## apoc1, Apolipoprotein C-I in Salmo salar

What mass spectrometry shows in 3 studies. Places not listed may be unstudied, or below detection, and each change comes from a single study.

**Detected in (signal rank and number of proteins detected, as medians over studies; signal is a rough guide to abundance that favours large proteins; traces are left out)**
- blood serum: no. 89 of 440 (1 study)
- skin mucus: no. 130 of 860 (1 study)
- blood plasma: no. 91 of 370 (1 study)